== PP_2125 (Probable lipid kinase YegS-like), Pseudomonas putida ==

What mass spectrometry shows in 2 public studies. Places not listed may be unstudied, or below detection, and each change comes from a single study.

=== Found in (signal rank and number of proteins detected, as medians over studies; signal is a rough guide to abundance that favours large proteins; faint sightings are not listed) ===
- cultured cells; #2000 of 3700 (1 study)

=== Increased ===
- CRISPRi PP_0368+PP_0751+PP_4189 vs control strain, in Pseudomonas putida KT2440 CRISPRi strains engineered for isoprenol production: 2.5x (n=3)
- CRISPRi PP_0751+PP_4192 vs control strain, in Pseudomonas putida KT2440 CRISPRi strains engineered for isoprenol production: 4.2x (n=3)